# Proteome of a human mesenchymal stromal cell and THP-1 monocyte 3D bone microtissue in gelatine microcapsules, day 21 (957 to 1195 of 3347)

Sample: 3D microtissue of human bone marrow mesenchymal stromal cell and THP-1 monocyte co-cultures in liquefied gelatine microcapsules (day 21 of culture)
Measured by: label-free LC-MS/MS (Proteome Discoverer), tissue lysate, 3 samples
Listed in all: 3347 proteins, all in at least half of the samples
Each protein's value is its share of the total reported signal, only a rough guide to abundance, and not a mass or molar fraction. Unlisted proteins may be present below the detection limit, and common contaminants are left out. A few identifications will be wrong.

957. PSMB7 – Proteasome subunit beta type-7 | 48 ppm
958. EIF1AX – Eukaryotic translation initiation factor 1A, X-chromosomal | 48 ppm
959. ANO10 – Anoctamin-10 | 48 ppm
960. MATR3 – Matrin-3 | 48 ppm
961. FKBP11 – Peptidyl-prolyl cis-trans isomerase FKBP11 | 48 ppm
962. NIPSNAP3A – Protein NipSnap homolog 3A | 48 ppm
963. PSMD11 – 26S proteasome non-ATPase regulatory subunit 11 | 48 ppm
964. SEC24D – Protein transport protein Sec24D | 48 ppm
965. DNAJA2 – DnaJ homolog subfamily A member 2 | 48 ppm
966. ANO6 – Anoctamin-6 | 48 ppm
967. EHD1 – EH domain-containing protein 1 | 48 ppm
968. ADAM9 – Disintegrin and metalloproteinase domain-containing protein 9 | 48 ppm
969. EMC2 – ER membrane protein complex subunit 2 | 48 ppm
970. TMEM119 – Transmembrane protein 119 | 47 ppm
971. EFTUD2 – 116 kDa U5 small nuclear ribonucleoprotein component | 47 ppm
972. AP1M1 – AP-1 complex subunit mu-1 | 47 ppm
973. DNM1L – Dynamin-1-like protein | 47 ppm
974. SEC13 – Protein SEC13 homolog | 47 ppm
975. SPAG9 – C-Jun-amino-terminal kinase-interacting protein 4 | 47 ppm
976. PLS3 – Plastin-3 | 47 ppm
977. TNPO1 – Transportin-1 | 47 ppm
978. PIP4K2A – Phosphatidylinositol 5-phosphate 4-kinase type-2 alpha | 47 ppm
979. ERP44 – Endoplasmic reticulum resident protein 44 | 47 ppm
980. RPL21 – Large ribosomal subunit protein eL21 | 47 ppm
981. GFM1 – Elongation factor G, mitochondrial | 46 ppm
982. AP3B1 – AP-3 complex subunit beta-1 | 46 ppm
983. RPL32 – Large ribosomal subunit protein eL32 | 46 ppm
984. ETF1 – Eukaryotic peptide chain release factor subunit 1 | 46 ppm
985. RPL12 – Large ribosomal subunit protein uL11 | 46 ppm
986. WDR11 – WD repeat-containing protein 11 | 46 ppm
987. NDUFA9 – NADH dehydrogenase [ubiquinone] 1 alpha subcomplex subunit 9, mitochondrial | 46 ppm
988. PPP5C – Serine/threonine-protein phosphatase 5 | 46 ppm
989. FARSB – Phenylalanine--tRNA ligase beta subunit | 46 ppm
990. CHID1 – Chitinase domain-containing protein 1 | 46 ppm
991. DNM2 – Dynamin-2 | 46 ppm
992. ETFA – Electron transfer flavoprotein subunit alpha, mitochondrial | 46 ppm
993. GNAQ – Guanine nucleotide-binding protein G(q) subunit alpha | 46 ppm
994. LMAN2L – VIP36-like protein | 46 ppm
995. INPP5D – Phosphatidylinositol 3,4,5-trisphosphate 5-phosphatase 1 | 46 ppm
996. KCNAB2 – Voltage-gated potassium channel subunit beta-2 | 46 ppm
997. HUWE1 – E3 ubiquitin-protein ligase HUWE1 | 46 ppm
998. SEMA7A – Semaphorin-7A | 45 ppm
999. PPP1R12A – Protein phosphatase 1 regulatory subunit 12A | 45 ppm
1000. PSMD13 – 26S proteasome non-ATPase regulatory subunit 13 | 45 ppm
1001. MFSD10 – Major facilitator superfamily domain-containing protein 10 | 45 ppm
1002. PGRMC2 – Membrane-associated progesterone receptor component 2 | 45 ppm
1003. NCF4 – Neutrophil cytosol factor 4 | 45 ppm
1004. NNMT – Nicotinamide N-methyltransferase | 45 ppm
1005. VASP – Vasodilator-stimulated phosphoprotein | 45 ppm
1006. LOX – Protein-lysine 6-oxidase | 45 ppm
1007. ARHGAP45 – Rho GTPase-activating protein 45 | 45 ppm
1008. SRSF6 – Serine/arginine-rich splicing factor 6 | 45 ppm
1009. PITPNB – Phosphatidylinositol transfer protein beta isoform | 45 ppm
1010. FAH – Fumarylacetoacetase | 45 ppm
1011. SEC24C – Protein transport protein Sec24C | 45 ppm
1012. AP1G1 – AP-1 complex subunit gamma-1 | 45 ppm
1013. CSNK2A1 – Casein kinase II subunit alpha | 44 ppm
1014. CAPNS1 – Calpain small subunit 1 | 44 ppm
1015. ACP2 – Lysosomal acid phosphatase | 44 ppm
1016. TPR – Nucleoprotein TPR | 44 ppm
1017. LETM1 – Mitochondrial proton/calcium exchanger protein | 44 ppm
1018. POLR2A – DNA-directed RNA polymerase II subunit RPB1 | 44 ppm
1019. SURF4 – Surfeit locus protein 4 | 44 ppm
1020. PRKCA – Protein kinase C alpha type | 44 ppm
1021. SWAP70 – Switch-associated protein 70 | 44 ppm
1022. ATP6V1H – V-type proton ATPase subunit H | 43 ppm
1023. PTGES3 – Prostaglandin E synthase 3 | 43 ppm
1024. EFEMP1 – EGF-containing fibulin-like extracellular matrix protein 1 | 43 ppm
1025. STX12 – Syntaxin-12 | 43 ppm
1026. PTK7 – Inactive tyrosine-protein kinase 7 | 43 ppm
1027. SEC23B – Protein transport protein Sec23B | 43 ppm
1028. PIGS – GPI-anchor transamidase component PIGS | 43 ppm
1029. ENSEMBL:ENSBTAP00000031900 – (Bos taurus) 121 kDa protein | 43 ppm
1030. CDIPT – CDP-diacylglycerol--inositol 3-phosphatidyltransferase | 43 ppm
1031. CPT2 – Carnitine O-palmitoyltransferase 2, mitochondrial | 43 ppm
1032. PARK7 – Parkinson disease protein 7 | 43 ppm
1033. HLA-C – HLA class I histocompatibility antigen, C alpha chain | 42 ppm
1034. FKBP3 – Peptidyl-prolyl cis-trans isomerase FKBP3 | 42 ppm
1035. HNRNPF – Heterogeneous nuclear ribonucleoprotein F | 42 ppm
1036. RCC2 – Protein RCC2 | 42 ppm
1037. MAGT1 – Dolichyl-diphosphooligosaccharide--protein glycosyltransferase subunit MAGT1 | 42 ppm
1038. PGM3 – Phosphoacetylglucosamine mutase | 42 ppm
1039. HNRNPUL1 – Heterogeneous nuclear ribonucleoprotein U-like protein 1 | 42 ppm
1040. CHMP2A – Charged multivesicular body protein 2a | 42 ppm
1041. ILF2 – Interleukin enhancer-binding factor 2 | 42 ppm
1042. PITRM1 – Presequence protease, mitochondrial | 42 ppm
1043. AHCYL1 – S-adenosylhomocysteine hydrolase-like protein 1 | 42 ppm
1044. MMUT – Methylmalonyl-CoA mutase, mitochondrial | 42 ppm
1045. GGT1 – Glutathione hydrolase 1 proenzyme | 42 ppm
1046. UBA2 – SUMO-activating enzyme subunit 2 | 41 ppm
1047. NAGK – N-acetyl-D-glucosamine kinase | 41 ppm
1048. PALLD – Palladin | 41 ppm
1049. MT-CO2 – Cytochrome c oxidase subunit 2 | 41 ppm
1050. TSPAN6 – Tetraspanin-6 | 41 ppm
1051. FBLN1 – Fibulin-1 | 41 ppm
1052. SMC1A – Structural maintenance of chromosomes protein 1A | 41 ppm
1053. GYG1 – Glycogenin-1 | 41 ppm
1054. PBXIP1 – Pre-B-cell leukemia transcription factor-interacting protein 1 | 41 ppm
1055. ABCE1 – ATP-binding cassette sub-family E member 1 | 41 ppm
1056. ST13 – Hsc70-interacting protein | 41 ppm
1057. ARPC1A – Actin-related protein 2/3 complex subunit 1A | 41 ppm
1058. ACAP2 – Arf-GAP with coiled-coil, ANK repeat and PH domain-containing protein 2 | 40 ppm
1059. GDI1 – Rab GDP dissociation inhibitor alpha | 40 ppm
1060. NOP56 – Nucleolar protein 56 | 40 ppm
1061. LYAR – Cell growth-regulating nucleolar protein | 40 ppm
1062. VKORC1 – Vitamin K epoxide reductase complex subunit 1 | 40 ppm
1063. CKM – Creatine kinase M-type | 40 ppm
1064. LIMS1 – LIM and senescent cell antigen-like-containing domain protein 1 | 40 ppm
1065. PRKAR1A – cAMP-dependent protein kinase type I-alpha regulatory subunit | 40 ppm
1066. RP2 – Protein XRP2 | 40 ppm
1067. S100A10 – Protein S100-A10 | 40 ppm
1068. RPL9 – Large ribosomal subunit protein uL6 | 40 ppm
1069. PRPF8 – Pre-mRNA-processing-splicing factor 8 | 40 ppm
1070. RPL10 – Large ribosomal subunit protein uL16 | 40 ppm
1071. CYB5B – Cytochrome b5 type B | 40 ppm
1072. GCLC – Glutamate--cysteine ligase catalytic subunit | 40 ppm
1073. DIAPH1 – Protein diaphanous homolog 1 | 40 ppm
1074. DSP – Desmoplakin | 40 ppm
1075. GFRA1 – GDNF family receptor alpha-1 | 40 ppm
1076. ARHGEF2 – Rho guanine nucleotide exchange factor 2 | 40 ppm
1077. CLPTM1 – Putative lipid scramblase CLPTM1 | 40 ppm
1078. BST2 – Bone marrow stromal antigen 2 | 40 ppm
1079. CSTB – Cystatin-B | 40 ppm
1080. CUL4B – Cullin-4B | 39 ppm
1081. SCAMP3 – Secretory carrier-associated membrane protein 3 | 39 ppm
1082. GMPS – GMP synthase [glutamine-hydrolyzing] | 39 ppm
1083. MYO1B – Unconventional myosin-Ib | 39 ppm
1084. PSMA5 – Proteasome subunit alpha type-5 | 39 ppm
1085. STXBP2 – Syntaxin-binding protein 2 | 39 ppm
1086. SNRPA – U1 small nuclear ribonucleoprotein A | 39 ppm
1087. LACTB – Serine beta-lactamase-like protein LACTB, mitochondrial | 39 ppm
1088. AMPD2 – AMP deaminase 2 | 39 ppm
1089. TAPBP – Tapasin | 39 ppm
1090. ARPC3 – Actin-related protein 2/3 complex subunit 3 | 39 ppm
1091. NDUFV1 – NADH dehydrogenase [ubiquinone] flavoprotein 1, mitochondrial | 39 ppm
1092. PLBD2 – Putative phospholipase B-like 2 | 39 ppm
1093. ACAD9 – Complex I assembly factor ACAD9, mitochondrial | 39 ppm
1094. SYNGR2 – Synaptogyrin-2 | 39 ppm
1095. PPP1R21 – Protein phosphatase 1 regulatory subunit 21 | 38 ppm
1096. YWHAQ – 14-3-3 protein theta | 38 ppm
1097. PEX11B – Peroxisomal membrane protein 11B | 38 ppm
1098. TCEA1 – Transcription elongation factor A protein 1 | 38 ppm
1099. PCOLCE – Procollagen C-endopeptidase enhancer 1 | 38 ppm
1100. SUCLA2 – Succinate--CoA ligase [ADP-forming] subunit beta, mitochondrial | 38 ppm
1101. IMPA1 – Inositol monophosphatase 1 | 38 ppm
1102. SUCLG1 – Succinate--CoA ligase [ADP/GDP-forming] subunit alpha, mitochondrial | 38 ppm
1103. SRPRA – Signal recognition particle receptor subunit alpha | 38 ppm
1104. NMT1 – Glycylpeptide N-tetradecanoyltransferase 1 | 37 ppm
1105. SPCS1 – Signal peptidase complex subunit 1 | 37 ppm
1106. ATP2B1 – Plasma membrane calcium-transporting ATPase 1 | 37 ppm
1107. ICAM1 – Intercellular adhesion molecule 1 | 37 ppm
1108. RPS15 – Small ribosomal subunit protein uS19 | 37 ppm
1109. EEF1B2 – Elongation factor 1-beta | 37 ppm
1110. RPL36A – Large ribosomal subunit protein eL42 | 37 ppm
1111. ETFB – Electron transfer flavoprotein subunit beta | 37 ppm
1112. GNPDA1 – Glucosamine-6-phosphate deaminase 1 | 37 ppm
1113. CFB – Complement factor B | 37 ppm
1114. CD46 – Membrane cofactor protein | 37 ppm
1115. GOLT1B – Vesicle transport protein GOT1B | 37 ppm
1116. STRAP – Serine-threonine kinase receptor-associated protein | 37 ppm
1117. H3C15 – Histone H3.2 | 37 ppm
1118. AP3D1 – AP-3 complex subunit delta-1 | 36 ppm
1119. DKK1 – Dickkopf-related protein 1 | 36 ppm
1120. MCM5 – DNA replication licensing factor MCM5 | 36 ppm
1121. CNN2 – Calponin-2 | 36 ppm
1122. LASP1 – LIM and SH3 domain protein 1 | 36 ppm
1123. MT1G – Metallothionein-1G | 36 ppm
1124. PRKAR2A – cAMP-dependent protein kinase type II-alpha regulatory subunit | 36 ppm
1125. EIF3E – Eukaryotic translation initiation factor 3 subunit E | 36 ppm
1126. AMY1A – Alpha-amylase 1A | 36 ppm
1127. PSMD14 – 26S proteasome non-ATPase regulatory subunit 14 | 35 ppm
1128. TECR – Very-long-chain enoyl-CoA reductase | 35 ppm
1129. EMP3 – Epithelial membrane protein 3 | 35 ppm
1130. BPNT1 – 3'(2'),5'-bisphosphate nucleotidase 1 | 35 ppm
1131. C1R – Complement C1r subcomponent | 35 ppm
1132. PTPN6 – Tyrosine-protein phosphatase non-receptor type 6 | 35 ppm
1133. RAB5A – Ras-related protein Rab-5A | 35 ppm
1134. RAB18 – Ras-related protein Rab-18 | 35 ppm
1135. MTA2 – Metastasis-associated protein MTA2 | 35 ppm
1136. PTPN11 – Tyrosine-protein phosphatase non-receptor type 11 | 35 ppm
1137. PDLIM7 – PDZ and LIM domain protein 7 | 35 ppm
1138. FKBP5 – Peptidyl-prolyl cis-trans isomerase FKBP5 | 35 ppm
1139. B2M – Beta-2-microglobulin | 35 ppm
1140. RAB32 – Ras-related protein Rab-32 | 34 ppm
1141. MCM3 – DNA replication licensing factor MCM3 | 34 ppm
1142. ALDH4A1 – Delta-1-pyrroline-5-carboxylate dehydrogenase, mitochondrial | 34 ppm
1143. TUBA1C – Tubulin alpha-1C chain | 34 ppm
1144. SF3B3 – Splicing factor 3B subunit 3 | 34 ppm
1145. RO60 – RNA-binding protein RO60 | 34 ppm
1146. RAB5B – Ras-related protein Rab-5B | 34 ppm
1147. TMEM30A – Cell cycle control protein 50A | 34 ppm
1148. PCCB – Propionyl-CoA carboxylase beta chain, mitochondrial | 34 ppm
1149. PTGR1 – Prostaglandin reductase 1 | 34 ppm
1150. RPL18A – Large ribosomal subunit protein eL20 | 34 ppm
1151. ELAVL1 – ELAV-like protein 1 | 34 ppm
1152. WARS1 – Tryptophan--tRNA ligase, cytoplasmic | 34 ppm
1153. ALDH7A1 – Alpha-aminoadipic semialdehyde dehydrogenase | 34 ppm
1154. SAR1A – Small COPII coat GTPase SAR1A | 34 ppm
1155. EIF5A – Eukaryotic translation initiation factor 5A-1 | 34 ppm
1156. NAPRT – Nicotinate phosphoribosyltransferase | 34 ppm
1157. TRIM25 – E3 ubiquitin/ISG15 ligase TRIM25 | 34 ppm
1158. EIF3H – Eukaryotic translation initiation factor 3 subunit H | 34 ppm
1159. PSMD12 – 26S proteasome non-ATPase regulatory subunit 12 | 34 ppm
1160. PXDN – Peroxidasin homolog | 34 ppm
1161. SSR3 – Translocon-associated protein subunit gamma | 34 ppm
1162. RAP2B – Ras-related protein Rap-2b | 34 ppm
1163. MYL12B – Myosin regulatory light chain 12B | 34 ppm
1164. SLC7A5 – Large neutral amino acids transporter small subunit 1 | 33 ppm
1165. QSOX1 – Sulfhydryl oxidase 1 | 33 ppm
1166. RER1 – Protein RER1 | 33 ppm
1167. USP5 – Ubiquitin carboxyl-terminal hydrolase 5 | 33 ppm
1168. CRYZ – Quinone oxidoreductase | 33 ppm
1169. SCAMP1 – Secretory carrier-associated membrane protein 1 | 33 ppm
1170. STAT3 – Signal transducer and activator of transcription 3 | 33 ppm
1171. XPO1 – Exportin-1 | 33 ppm
1172. OSBP – Oxysterol-binding protein 1 | 33 ppm
1173. RECQL – ATP-dependent DNA helicase Q1 | 33 ppm
1174. TRPV2 – Transient receptor potential cation channel subfamily V member 2 | 33 ppm
1175. USP7 – Ubiquitin carboxyl-terminal hydrolase 7 | 33 ppm
1176. GOT1 – Aspartate aminotransferase, cytoplasmic | 33 ppm
1177. NUP210 – Nuclear pore membrane glycoprotein 210 | 33 ppm
1178. SDHB – Succinate dehydrogenase [ubiquinone] iron-sulfur subunit, mitochondrial | 33 ppm
1179. ATP5MF – ATP synthase F(0) complex subunit f, mitochondrial | 33 ppm
1180. ARHGAP1 – Rho GTPase-activating protein 1 | 33 ppm
1181. PSMB2 – Proteasome subunit beta type-2 | 33 ppm
1182. TRIM28 – Transcription intermediary factor 1-beta | 33 ppm
1183. GRK2 – Beta-adrenergic receptor kinase 1 | 33 ppm
1184. STMN1 – Stathmin | 33 ppm
1185. SLC25A11 – Mitochondrial 2-oxoglutarate/malate carrier protein | 32 ppm
1186. CCDC124 – Coiled-coil domain-containing protein 124 | 32 ppm
1187. BCAP29 – B-cell receptor-associated protein 29 | 32 ppm
1188. PCBP2 – Poly(rC)-binding protein 2 | 32 ppm
1189. AFG3L2 – Mitochondrial inner membrane m-AAA protease component AFG3L2 | 32 ppm
1190. LYN – Tyrosine-protein kinase Lyn | 32 ppm
1191. OAT – Ornithine aminotransferase, mitochondrial | 32 ppm
1192. RBBP4 – Histone-binding protein RBBP4 | 32 ppm
1193. MCCC2 – Methylcrotonoyl-CoA carboxylase beta chain, mitochondrial | 32 ppm
1194. SERPINB6 – Serpin B6 | 32 ppm
1195. METAP2 – Methionine aminopeptidase 2 | 32 ppm